# EPHB6 proximity partners in human HEK293 cells by BioID

EPHB6 is an Eph family receptor that has no working kinase domain but still influences signalling and tumour growth. Here it was fused to a promiscuous biotin ligase (BirA*) and expressed on tetracycline induction in Flp-In T-REx HEK293 cells. After biotin feeding, biotinylated proteins were captured on streptavidin beads and compared with captures from cells expressing a YFP-BirA* fusion, which marks background labelling.

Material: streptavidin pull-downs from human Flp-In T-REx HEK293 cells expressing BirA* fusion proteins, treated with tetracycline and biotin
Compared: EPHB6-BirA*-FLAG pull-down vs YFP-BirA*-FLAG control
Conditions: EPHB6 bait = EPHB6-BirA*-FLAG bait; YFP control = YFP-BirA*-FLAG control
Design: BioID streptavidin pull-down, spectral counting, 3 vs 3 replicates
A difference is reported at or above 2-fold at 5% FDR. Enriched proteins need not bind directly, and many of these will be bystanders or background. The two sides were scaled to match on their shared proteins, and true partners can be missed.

Of 3564 proteins tested, 413 were enriched.

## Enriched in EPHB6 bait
NOTCH2 (Neurogenic locus notch homolog protein 2): 64-fold; FAM83B (Protein FAM83B): 48-fold; WDR6 (tRNA (34-2'-O)-methyltransferase regulator WDR6): 36-fold; LLGL1 (Lethal(2) giant larvae protein homolog 1): 36-fold; NUMB (Protein numb homolog): 35-fold; WDR20 (WD repeat-containing protein 20): 34-fold; DST (Dystonin): 30-fold; MPP7 (MAGUK p55 subfamily member 7): 29-fold; DSC2 (Desmocollin-2): 29-fold; SLC39A10 (Zinc transporter ZIP10): 29-fold; RICTOR (Rapamycin-insensitive companion of mTOR): 28-fold; ADGRL2 (Adhesion G protein-coupled receptor L2): 27-fold; JPH1 (Junctophilin-1): 27-fold; ATP2B4 (Plasma membrane calcium-transporting ATPase 4): 26-fold; PLEKHA7 (Pleckstrin homology domain-containing family A member 7): 26-fold; SHB (SH2 domain-containing adapter protein B): 25-fold; PSD3 (PH and SEC7 domain-containing protein 3): 25-fold; MTMR1/MTMR2 (Phosphatidylinositol-3-phosphate phosphatase MTMR1): 25-fold; PHLDB2 (Pleckstrin homology-like domain family B member 2): 24-fold; SLC12A2 (Solute carrier family 12 member 2): 24-fold.
ROCK1 (Rho-associated protein kinase 1): 24-fold; LRRC1 (Leucine-rich repeat-containing protein 1): 24-fold; ROBO1 (Roundabout homolog 1): 23-fold; ERBIN (Erbin): 22-fold; TTC7B (Tetratricopeptide repeat protein 7B): 21-fold; YES1 (Tyrosine-protein kinase Yes): 21-fold; CTNNA1 (Catenin alpha-1): 21-fold; TENM3 (Teneurin-3): 20-fold; LRRC49 (Leucine-rich repeat-containing protein 49): 20-fold; CASK (Peripheral plasma membrane protein CASK): 20-fold; CCDC88A (Girdin): 20-fold; ZDHHC5 (Palmitoyltransferase ZDHHC5): 19-fold; CTNNB1 (Catenin beta-1): 19-fold; MINK1 (Misshapen-like kinase 1): 19-fold; MAGI1 (Membrane-associated guanylate kinase, WW and PDZ domain-containing protein 1): 18-fold; SLC4A7 (Sodium bicarbonate cotransporter 3): 18-fold; ITGA6 (Integrin alpha-6): 18-fold; SLC6A15 (Sodium-dependent neutral amino acid transporter B(0)AT2): 18-fold; RELL1 (RELT-like protein 1): 18-fold; PACSIN3 (Protein kinase C and casein kinase substrate in neurons protein 3): 17-fold.
MARK1 (Serine/threonine-protein kinase MARK1): 17-fold; C2CD5 (C2 domain-containing protein 5): 16-fold; SCRIB (Protein scribble homolog): 16-fold; DLG1 (Disks large homolog 1): 15-fold; UACA (Uveal autoantigen with coiled-coil domains and ankyrin repeats): 15-fold; SLC3A2 (Amino acid transporter heavy chain SLC3A2): 15-fold; PARD3 (Partitioning defective 3 homolog): 15-fold; EFNB1 (Ephrin-B1): 15-fold; PTPN13 (Tyrosine-protein phosphatase non-receptor type 13): 14-fold; MARK3 (MAP/microtubule affinity-regulating kinase 3): 14-fold; SBF1 (Myotubularin-related protein 5): 14-fold; HLA-A (HLA class I histocompatibility antigen, A alpha chain): 14-fold; VANGL1 (Vang-like protein 1): 14-fold; CPD (Carboxypeptidase D): 14-fold; NAPA/NAPB (Alpha-soluble NSF attachment protein): 13-fold; BSG (Basigin): 13-fold; PTPN14 (Tyrosine-protein phosphatase non-receptor type 14): 13-fold; MAP4K4 (Mitogen-activated protein kinase kinase kinase kinase 4): 13-fold; CBY1 (Protein chibby homolog 1): 13-fold; OCLN (Occludin): 13-fold.
PI4KA (Phosphatidylinositol 4-kinase alpha): 13-fold; ARL13B (ADP-ribosylation factor-like protein 13B): 13-fold; UTRN (Utrophin): 13-fold; USP6NL (USP6 N-terminal-like protein): 12-fold; ANK3 (Ankyrin-3): 12-fold; MICAL3 ([F-actin]-monooxygenase MICAL3): 12-fold; PIK3R1 (Phosphatidylinositol 3-kinase regulatory subunit alpha): 12-fold; PLXNB2 (Plexin-B2): 12-fold; ARHGAP39 (Rho GTPase-activating protein 39): 12-fold; MARK2 (Serine/threonine-protein kinase MARK2): 12-fold; CSTPP1 (Centriolar satellite-associated tubulin polyglutamylase complex regulator 1): 12-fold; RAI14 (Ankycorbin): 12-fold; IGF2R (Cation-independent mannose-6-phosphate receptor): 11-fold; SNAP23 (Synaptosomal-associated protein 23): 11-fold; ELMO2 (Engulfment and cell motility protein 2): 11-fold; ABL2 (Tyrosine-protein kinase ABL2): 11-fold; PARD6B (Partitioning defective 6 homolog beta): 11-fold; PALM (Paralemmin-1): 11-fold; PIK3R2 (Phosphatidylinositol 3-kinase regulatory subunit beta): 11-fold; EPS8 (Epidermal growth factor receptor kinase substrate 8): 11-fold.
PRKCI (Protein kinase C iota type): 11-fold; STXBP3 (Syntaxin-binding protein 3): 11-fold; TRIOBP (TRIO and F-actin-binding protein): 11-fold; RASA3 (Ras GTPase-activating protein 3): 11-fold; FERMT2 (Fermitin family homolog 2): 10-fold; ADD2 (Beta-adducin): 10-fold; ARHGAP5 (Rho GTPase-activating protein 5): 10-fold; GEN1 (Flap endonuclease GEN homolog 1): 9.8-fold; WWOX (WW domain-containing oxidoreductase): 9.7-fold; CTNND1 (Catenin delta-1): 9.5-fold; SPTBN2 (Spectrin beta chain, non-erythrocytic 2): 9.4-fold; EPB41L1 (Band 4.1-like protein 1): 9.4-fold; CARMIL1 (F-actin-uncapping protein LRRC16A): 9.4-fold; WASF1 (Actin-binding protein WASF1): 9.2-fold; ACACA (Acetyl-CoA carboxylase 1): 9-fold; SRGAP2 (SLIT-ROBO Rho GTPase-activating protein 2): 9-fold; TBC1D10B (TBC1 domain family member 10B): 9-fold; DSG2 (Desmoglein-2): 9-fold; PHACTR4 (Phosphatase and actin regulator 4): 8.8-fold; NIBAN2 (Protein Niban 2): 8.7-fold.
CYFIP1 (Cytoplasmic FMR1-interacting protein 1): 8.6-fold; EPB41L4B/EPB41L5 (Band 4.1-like protein 4B): 8.6-fold; CDC42EP1 (Cdc42 effector protein 1): 8.4-fold; ATP1B3 (Sodium/potassium-transporting ATPase subunit beta-3): 8.3-fold; CDH2 (Cadherin-2): 8.3-fold; NISCH (Nischarin): 8.3-fold; PLEKHA5 (Pleckstrin homology domain-containing family A member 5): 8.2-fold; JUP (Junction plakoglobin): 8.2-fold; ACBD3 (Golgi resident protein GCP60): 8.1-fold; RAB11FIP2 (Rab11 family-interacting protein 2): 8-fold; KIAA1217 (Sickle tail protein homolog): 8-fold; ADD3 (Gamma-adducin): 7.9-fold; DEPDC1B (DEP domain-containing protein 1B): 7.8-fold; ATP2B1/ATP2B4 (Plasma membrane calcium-transporting ATPase 1): 7.8-fold; MAP4K5 (Mitogen-activated protein kinase kinase kinase kinase 5): 7.5-fold; FYTTD1 (UAP56-interacting factor): 7.4-fold; PAG1 (Phosphoprotein associated with glycosphingolipid-enriched microdomains 1): 7.4-fold; STX16 (Syntaxin-16): 7.3-fold; ADD1 (Alpha-adducin): 7-fold; WBP2 (WW domain-binding protein 2): 7-fold.
GAB1 (GRB2-associated-binding protein 1): 7-fold; FRS2 (Fibroblast growth factor receptor substrate 2): 6.9-fold; LEMD3 (Inner nuclear membrane protein Man1): 6.9-fold; EHBP1 (EH domain-binding protein 1): 6.9-fold; PPP1R9A (Neurabin-1): 6.9-fold; CTNNAL1 (Alpha-catulin): 6.9-fold; GNS (N-acetylglucosamine-6-sulfatase): 6.9-fold; FAM135A (Protein FAM135A): 6.8-fold; STXBP1 (Syntaxin-binding protein 1): 6.8-fold; ITSN2 (Intersectin-2): 6.8-fold; TANC1 (Protein TANC1): 6.8-fold; BAIAP2L1 (BAR/IMD domain-containing adapter protein 2-like 1): 6.7-fold; BRK1 (Protein BRICK1): 6.7-fold; GRB2 (Growth factor receptor-bound protein 2): 6.7-fold; MAP2K2 (Dual specificity mitogen-activated protein kinase kinase 2): 6.6-fold; PDXDC1 (Pyridoxal-dependent decarboxylase domain-containing protein 1): 6.6-fold; SNTA1 (Alpha-1-syntrophin): 6.5-fold; APC (Adenomatous polyposis coli protein): 6.5-fold; ABI2 (Abl interactor 2): 6.5-fold; WDR48 (WD repeat-containing protein 48): 6.4-fold.
SCYL2 (SCY1-like protein 2): 6.3-fold; HSPA12A (Heat shock 70 kDa protein 12A): 6.2-fold; MPRIP (Myosin phosphatase Rho-interacting protein): 6.2-fold; GPRIN1 (G protein-regulated inducer of neurite outgrowth 1): 6.2-fold; VAMP3 (Vesicle-associated membrane protein 3): 6.1-fold; GOSR1 (Golgi SNAP receptor complex member 1): 6.1-fold; ATP1A1 (Sodium/potassium-transporting ATPase subunit alpha-1): 6.1-fold; FIBP (Acidic fibroblast growth factor intracellular-binding protein): 6-fold; IRS4 (Insulin receptor substrate 4): 5.9-fold; PICALM (Phosphatidylinositol-binding clathrin assembly protein): 5.9-fold; C2CD4C (C2 calcium-dependent domain-containing protein 4C): 5.8-fold; ITGAV (Integrin alpha-V): 5.8-fold; ARHGAP21 (Rho GTPase-activating protein 21): 5.7-fold; AMOT (Angiomotin): 5.7-fold; PKP2 (Plakophilin-2): 5.6-fold; GRIP1 (Glutamate receptor-interacting protein 1): 5.5-fold; NHERF2 (Na(+)/H(+) exchange regulatory cofactor NHE-RF2): 5.4-fold; VAT1 (Synaptic vesicle membrane protein VAT-1 homolog): 5.3-fold; CYFIP2 (Cytoplasmic FMR1-interacting protein 2): 5.3-fold; NDUFS2 (NADH dehydrogenase [ubiquinone] iron-sulfur protein 2, mitochondrial): 5.3-fold.
EPB41L2 (Band 4.1-like protein 2): 5.3-fold; ZC3HAV1 (Zinc finger CCCH-type antiviral protein 1): 5.2-fold; RAB11FIP5 (Rab11 family-interacting protein 5): 5-fold; RAPGEF2 (Rap guanine nucleotide exchange factor 2): 5-fold; SHKBP1 (SH3KBP1 binding protein 1, isoform CRA_c): 5-fold; BAIAP2 (BAR/IMD domain-containing adapter protein 2): 4.9-fold; ARHGAP12 (Rho GTPase-activating protein 12): 4.9-fold; SYNJ1 (Synaptojanin-1): 4.8-fold; SEC63 (Translocation protein SEC63 homolog): 4.7-fold; ASAP1 (Arf-GAP with SH3 domain, ANK repeat and PH domain-containing protein 1): 4.7-fold; CSNK1A1 (Casein kinase I isoform alpha): 4.7-fold; PALS1 (Protein PALS1): 4.6-fold; WASHC2A (WASH complex subunit 2A): 4.6-fold; ABI1 (Abl interactor 1): 4.6-fold; WASF2 (Actin-binding protein WASF2): 4.6-fold; NDUFV1 (NADH dehydrogenase [ubiquinone] flavoprotein 1, mitochondrial): 4.6-fold; KCTD3 (BTB/POZ domain-containing protein KCTD3): 4.6-fold; LRBA (Lipopolysaccharide-responsive and beige-like anchor protein): 4.6-fold; RAPH1 (Ras-associated and pleckstrin homology domains-containing protein 1): 4.5-fold; RAPGEF6 (Rap guanine nucleotide exchange factor 6): 4.5-fold.
AKAP12 (A-kinase anchor protein 12): 4.4-fold; MARCKS (Myristoylated alanine-rich C-kinase substrate): 4.4-fold; FLOT2 (Flotillin-2): 4.4-fold; ABLIM1 (Actin-binding LIM protein 1): 4.4-fold; RBSN (Rabenosyn-5): 4.3-fold; MRPS12 (Small ribosomal subunit protein uS12m): 4.3-fold; TBRG4 (FAST kinase domain-containing protein 4): 4.3-fold; CNP (2',3'-cyclic-nucleotide 3'-phosphodiesterase): 4.2-fold; MCM2 (DNA replication licensing factor MCM2): 4.2-fold; YME1L1 (ATP-dependent zinc metalloprotease YME1L1): 4.1-fold; RAB11FIP1 (Rab11 family-interacting protein 1): 4.1-fold; NCKAP1 (Nck-associated protein 1): 4.1-fold; EPB41 (Protein 4.1): 4.1-fold; SEPTIN10 (Septin-10): 4.1-fold; TMEM51 (Transmembrane protein 51): 4-fold; HSPB1 (Heat shock protein beta-1): 4-fold; LIMS1/LIMS2 (LIM and senescent cell antigen-like-containing domain protein 1): 4-fold; OSBPL8 (Oxysterol-binding protein-related protein 8): 4-fold; TUBB (Tubulin beta chain): 4-fold; GOPC (Golgi-associated PDZ and coiled-coil motif-containing protein): 3.9-fold.
PACS1 (Phosphofurin acidic cluster sorting protein 1): 3.9-fold; SNTB1 (Beta-1-syntrophin): 3.8-fold; DOCK7 (Dedicator of cytokinesis protein 7): 3.8-fold; HYCC1 (Hyccin): 3.8-fold; GLUD1 (Glutamate dehydrogenase 1, mitochondrial): 3.8-fold; ECH1 (Delta(3,5)-Delta(2,4)-dienoyl-CoA isomerase, mitochondrial): 3.7-fold; TPGS1 (Tubulin polyglutamylase complex subunit 1): 3.7-fold; PLEKHA1 (Pleckstrin homology domain-containing family A member 1): 3.7-fold; COBLL1 (Cordon-bleu protein-like 1): 3.7-fold; ZFYVE16 (Zinc finger FYVE domain-containing protein 16): 3.7-fold; DIP2B (Disco-interacting protein 2 homolog B): 3.6-fold; LRCH2 (Leucine-rich repeat and calponin homology domain-containing protein 2): 3.6-fold; CSNK1E (Casein kinase I isoform epsilon): 3.6-fold; ANK2 (Ankyrin-2): 3.6-fold; CPNE8 (Copine-8): 3.5-fold; STIM2 (Stromal interaction molecule 2): 3.5-fold; OCRL (Inositol polyphosphate 5-phosphatase OCRL): 3.5-fold; ESYT2 (Extended synaptotagmin-2): 3.4-fold; AFDN (Afadin): 3.4-fold; AP2A1 (AP-2 complex subunit alpha-1): 3.4-fold.
RDX (Radixin): 3.4-fold; APBB1 (Amyloid beta precursor protein binding family B member 1): 3.3-fold; TNIK (TRAF2 and NCK-interacting protein kinase): 3.3-fold; NDUFS1 (NADH-ubiquinone oxidoreductase 75 kDa subunit, mitochondrial): 3.2-fold; RBFOX2 (RNA binding protein fox-1 homolog 2): 3.2-fold; SEPTIN5 (Septin-5): 3.2-fold; AHCYL1 (S-adenosylhomocysteine hydrolase-like protein 1): 3.1-fold; CDK5 (Cyclin-dependent kinase 5): 3.1-fold; FNBP1 (Formin-binding protein 1): 3.1-fold; FCHO2 (F-BAR domain only protein 2): 3.1-fold; EPB41L3 (Band 4.1-like protein 3): 3.1-fold; SLC1A5 (Neutral amino acid transporter B(0)): 3-fold; FNBP1L (Formin-binding protein 1-like): 3-fold; CDCA3 (Cell division cycle-associated protein 3): 3-fold; PC (Pyruvate carboxylase, mitochondrial): 2.9-fold; SNTB2 (Beta-2-syntrophin): 2.9-fold; PDZD11 (PDZ domain-containing protein 11): 2.8-fold; C1orf198 (Uncharacterized protein C1orf198): 2.8-fold; AHNAK (Neuroblast differentiation-associated protein AHNAK): 2.8-fold; SRPRA (Signal recognition particle receptor subunit alpha): 2.8-fold.
CCDC28A (Coiled-coil domain-containing protein 28A): 2.7-fold; ITSN1 (Intersectin-1): 2.7-fold; CLNS1A (Methylosome subunit pICln): 2.7-fold; CDC42 (Cell division control protein 42 homolog): 2.6-fold; AGFG1 (Arf-GAP domain and FG repeat-containing protein 1): 2.6-fold; MCCC1 (Methylcrotonoyl-CoA carboxylase subunit alpha, mitochondrial): 2.6-fold; IMMT (MICOS complex subunit MIC60): 2.6-fold; MCCC2 (Methylcrotonoyl-CoA carboxylase beta chain, mitochondrial): 2.5-fold; PCCB (Propionyl-CoA carboxylase beta chain, mitochondrial): 2.5-fold; TOR1AIP2 (Torsin-1A-interacting protein 2): 2.5-fold; CCDC85C (Coiled-coil domain-containing protein 85C): 2.4-fold; ANKS1A (Ankyrin repeat and SAM domain-containing protein 1A): 2.4-fold; PACSIN2 (Protein kinase C and casein kinase substrate in neurons protein 2): 2.4-fold; STIM1 (Stromal interaction molecule 1): 2.4-fold; SEPTIN6 (Septin-6): 2.3-fold; HSP90B1 (Endoplasmin): 2.3-fold; PYCR2 (Pyrroline-5-carboxylate reductase 2): 2.3-fold; RALBP1 (RalA-binding protein 1): 2.3-fold; RPL10 (Large ribosomal subunit protein uL16): 2.2-fold; SNAP29 (Synaptosomal-associated protein 29): 2.2-fold.
MTM1 (Myotubularin): 2.2-fold; AP2M1 (AP-2 complex subunit mu): 2.2-fold; EPS15L1 (Epidermal growth factor receptor substrate 15-like 1): 2.1-fold; SEPTIN2 (Septin-2): 2.1-fold; SEPTIN7 (Septin-7): 2.1-fold; HYOU1 (Hypoxia up-regulated protein 1): 2.1-fold; TRMT10C (tRNA methyltransferase 10 homolog C): 2-fold; TP53BP2 (Apoptosis-stimulating of p53 protein 2): 2-fold; SEC23B (Protein transport protein Sec23B): 2-fold; ESYT1 (Extended synaptotagmin-1): 2-fold; MICALL1 (MICAL-like protein 1): 2-fold.

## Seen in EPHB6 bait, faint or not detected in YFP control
EPHB6 (Ephrin type-B receptor 6): 3/3 replicates; PEAK1 (Inactive tyrosine-protein kinase PEAK1): 3/3 replicates; ROR2 (Tyrosine-protein kinase transmembrane receptor ROR2): 3/3 replicates; PCDH7 (Protocadherin-7): 3/3 replicates; PCDH19 (Protocadherin-19): 3/3 replicates; ADGRL1 (Adhesion G protein-coupled receptor L1): 3/3 replicates; MID1 (E3 ubiquitin-protein ligase Midline-1): 3/3 replicates; EGFR (Epidermal growth factor receptor): 3/3 replicates; NHSL3 (NHS-like protein 3): 3/3 replicates; PKP4 (Plakophilin-4): 3/3 replicates; PPFIA1 (Liprin-alpha-1): 3/3 replicates; CEMIP2 (Cell surface hyaluronidase CEMIP2): 3/3 replicates; KIDINS220 (Kinase D-interacting substrate of 220 kDa): 3/3 replicates; EFNB2 (Ephrin-B2): 3/3 replicates; LSR (Lipolysis-stimulated lipoprotein receptor): 3/3 replicates; CACNB2 (Voltage-dependent L-type calcium channel subunit beta-2): 3/3 replicates; NF2 (Merlin): 3/3 replicates; PTK7 (Inactive tyrosine-protein kinase 7): 3/3 replicates.
EPB41L5 (Band 4.1-like protein 5): 3/3 replicates; ITGB1 (Integrin beta-1): 3/3 replicates; SYTL4 (Synaptotagmin-like protein 4): 3/3 replicates; ITGA4 (Integrin alpha-4): 3/3 replicates; UNC5B (Netrin receptor UNC5B): 3/3 replicates; PPFIBP1 (Liprin-beta-1): 3/3 replicates; GPRIN3 (G protein-regulated inducer of neurite outgrowth 3): 3/3 replicates; CACHD1 (VWFA and cache domain-containing protein 1): 3/3 replicates; NECTIN2 (Nectin-2): 3/3 replicates; KIRREL1 (Kin of IRRE-like protein 1): 3/3 replicates; RASAL2 (Ras GTPase-activating protein nGAP): 3/3 replicates; ITGA2 (Integrin alpha-2): 3/3 replicates; CNNM3 (Metal transporter CNNM3): 3/3 replicates; EPHA2 (Ephrin type-A receptor 2): 3/3 replicates; MCAM (Cell surface glycoprotein MUC18): 3/3 replicates; ITCH (E3 ubiquitin-protein ligase Itchy homolog): 3/3 replicates; DTNA (Dystrobrevin alpha): 3/3 replicates; PARD3B (Partitioning defective 3 homolog B): 3/3 replicates.
VANGL2 (Vang-like protein 2): 3/3 replicates; PLCH1 (1-phosphatidylinositol 4,5-bisphosphate phosphodiesterase eta-1): 3/3 replicates; ROR1 (Inactive tyrosine-protein kinase transmembrane receptor ROR1): 3/3 replicates; FAM171A2 (Protein FAM171A2): 3/3 replicates; CNKSR3 (Connector enhancer of kinase suppressor of ras 3): 3/3 replicates; NHSL1 (NHS-like protein 1): 3/3 replicates; PIK3CA (Phosphatidylinositol 4,5-bisphosphate 3-kinase catalytic subunit alpha isoform): 3/3 replicates; STEAP3 (Metalloreductase STEAP3): 3/3 replicates; DAG1 (Dystroglycan 1): 3/3 replicates; SEMA6A (Semaphorin-6A): 3/3 replicates; ANKRD26 (Ankyrin repeat domain-containing protein 26): 3/3 replicates; C1orf226 (Uncharacterized protein C1orf226): 3/3 replicates; ITGA7 (Integrin alpha-7): 3/3 replicates; ROBO2 (Roundabout homolog 2): 3/3 replicates; USP31 (Ubiquitin carboxyl-terminal hydrolase 31): 3/3 replicates; MID2 (Probable E3 ubiquitin-protein ligase MID2): 3/3 replicates; PCDH9 (Protocadherin-9): 3/3 replicates; CBARP (Voltage-dependent calcium channel beta subunit-associated regulatory protein): 3/3 replicates.
PIK3R3 (Phosphatidylinositol 3-kinase regulatory subunit gamma): 3/3 replicates; CDC42EP4 (Cdc42 effector protein 4): 3/3 replicates; ZFYVE9 (Zinc finger FYVE domain-containing protein 9): 3/3 replicates; ADGRB1 (Adhesion G protein-coupled receptor B1): 3/3 replicates; FLVCR1 (Choline/ethanolamine transporter FLVCR1): 3/3 replicates; ABCC1 (Multidrug resistance-associated protein 1): 3/3 replicates; PARD6G (Partitioning defective 6 homolog gamma): 3/3 replicates; MPZL1 (Myelin protein zero-like protein 1): 3/3 replicates; PLCB1 (1-phosphatidylinositol 4,5-bisphosphate phosphodiesterase beta-1): 3/3 replicates; APP (Amyloid-beta precursor protein): 3/3 replicates; MTSS2 (Protein MTSS 2): 3/3 replicates; ARVCF (Splicing regulator ARVCF): 3/3 replicates; SIPA1L3 (Signal-induced proliferation-associated 1-like protein 3): 3/3 replicates; ARHGAP32 (Rho GTPase-activating protein 32): 3/3 replicates; TRIO (Triple functional domain protein): 3/3 replicates; SLC30A1 (Proton-coupled zinc antiporter SLC30A1): 3/3 replicates; CDC42BPA (Serine/threonine-protein kinase MRCK alpha): 3/3 replicates; SRCIN1 (SRC kinase signaling inhibitor 1): 3/3 replicates.
MAPKAP1 (Target of rapamycin complex 2 subunit MAPKAP1): 3/3 replicates; DAAM1 (Disheveled-associated activator of morphogenesis 1): 3/3 replicates; PLEKHA6 (Pleckstrin homology domain-containing family A member 6): 3/3 replicates; SEMA6D (Semaphorin-6D): 3/3 replicates; SDK2 (Protein sidekick-2): 3/3 replicates; BLZF1 (Golgin-45): 3/3 replicates; ROCK2 (Rho-associated protein kinase 2): 3/3 replicates; EEPD1 (Endonuclease/exonuclease/phosphatase family domain-containing protein 1): 3/3 replicates; CXADR (Coxsackievirus and adenovirus receptor): 3/3 replicates; NPHP1 (Nephrocystin-1): 3/3 replicates; DDAH2 (Putative hydrolase DDAH2): 3/3 replicates; EFNB3 (Ephrin-B3): 3/3 replicates; IGF1R (Insulin-like growth factor 1 receptor): 3/3 replicates; ATP6V0D1 (V-type proton ATPase subunit d 1): 3/3 replicates; FAM171A1 (Protein FAM171A1): 3/3 replicates; ARRB2 (Beta-arrestin-2): 3/3 replicates; STXBP6 (Syntaxin-binding protein 6): 3/3 replicates; EFR3B (Protein EFR3 homolog B): 3/3 replicates.
NOS1AP (Carboxyl-terminal PDZ ligand of neuronal nitric oxide synthase protein): 3/3 replicates; AGAP1 (Arf-GAP with GTPase, ANK repeat and PH domain-containing protein 1): 3/3 replicates; CELSR2 (Cadherin EGF LAG seven-pass G-type receptor 2): 3/3 replicates; ANKRD50 (Ankyrin repeat domain-containing protein 50): 3/3 replicates; CCDC8 (Coiled-coil domain-containing protein 8): 3/3 replicates; MARVELD2 (MARVEL domain-containing protein 2): 3/3 replicates; CIBAR1 (CBY1-interacting BAR domain-containing protein 1): 3/3 replicates; ADCY9 (Adenylate cyclase type 9): 3/3 replicates; STXBP2 (Syntaxin-binding protein 2): 3/3 replicates; SEMA6B (Semaphorin-6B): 3/3 replicates; FARP2 (FERM, ARHGEF and pleckstrin domain-containing protein 2): 3/3 replicates; C1orf21 (Uncharacterized protein C1orf21): 3/3 replicates; FTSJ1 (tRNA (cytidine(32)/guanosine(34)-2'-O)-methyltransferase): 3/3 replicates; INSR (Insulin receptor): 3/3 replicates; CEP89 (Centrosomal protein of 89 kDa): 3/3 replicates; CADM4 (Cell adhesion molecule 4): 3/3 replicates; ANKS6 (Ankyrin repeat and SAM domain-containing protein 6): 3/3 replicates; COBL (Protein cordon-bleu): 3/3 replicates.
UNC5C (Netrin receptor UNC5C): 3/3 replicates; FAM171B (Protein FAM171B): 3/3 replicates; HYCC2 (Hyccin 2): 3/3 replicates; USP46 (Ubiquitin carboxyl-terminal hydrolase 46): 3/3 replicates; USP54 (Ubiquitin carboxyl-terminal hydrolase 54): 3/3 replicates; LZTS2 (Leucine zipper putative tumor suppressor 2): 3/3 replicates; EXOC3 (Exocyst complex component 3): 3/3 replicates; BTN3A3 (Butyrophilin subfamily 3 member A3): 3/3 replicates; CLDND1 (Claudin domain-containing protein 1): 3/3 replicates; C6orf132 (Uncharacterized protein C6orf132): 3/3 replicates; CEP15 (Centrosomal protein 15): 3/3 replicates; NCS1 (Neuronal calcium sensor 1): 3/3 replicates; NPHP4 (Nephrocystin-4): 3/3 replicates; SIPA1L1 (Signal-induced proliferation-associated 1-like protein 1): 3/3 replicates; NDUFAF2 (NADH dehydrogenase [ubiquinone] 1 alpha subcomplex assembly factor 2): 3/3 replicates; CTDSP1 (Carboxy-terminal domain RNA polymerase II polypeptide A small phosphatase 1): 3/3 replicates; PTPRM (Receptor-type tyrosine-protein phosphatase mu): 3/3 replicates; RFTN1 (Raftlin): 3/3 replicates.
XPR1 (Solute carrier family 53 member 1): 3/3 replicates; NHS (Actin remodeling regulator NHS): 3/3 replicates; SLC38A1 (Sodium-coupled neutral amino acid symporter 1): 3/3 replicates; ATP7A (Copper-transporting ATPase 1): 3/3 replicates; PLCL2 (Inactive phospholipase C-like protein 2): 3/3 replicates; APBB2 (Amyloid beta precursor protein binding family B member 2): 3/3 replicates; RGS7 (Regulator of G-protein signaling 7): 3/3 replicates; ZDHHC8 (Palmitoyltransferase ZDHHC8): 3/3 replicates; AKAP5 (A-kinase anchor protein 5): 3/3 replicates; NOTCH1 (Neurogenic locus notch homolog protein 1): 3/3 replicates; SLC12A7 (Solute carrier family 12 member 7): 3/3 replicates; CDK16 (Cyclin-dependent kinase 16): 3/3 replicates; SLC7A5 (Large neutral amino acids transporter small subunit 1): 3/3 replicates; NDUFAF3 (NADH dehydrogenase [ubiquinone] 1 alpha subcomplex assembly factor 3): 3/3 replicates; ERBB2 (Receptor tyrosine-protein kinase erbB-2): 3/3 replicates; NEDD4L (E3 ubiquitin-protein ligase NEDD4-like): 3/3 replicates.

The enriched proteins are mostly at the plasma membrane and cell junctions. They include receptor tyrosine kinases such as EGFR, IGF1R and ROR2, the guidance receptor ROBO1, junction and polarity proteins such as CTNNA1, PLEKHA7, LLGL1, ERBIN, DSC2 and PKP4, and adaptors such as SHB and NUMB. Proximity labelling marks neighbours of the overexpressed bait within a few nanometres and does not by itself show direct binding.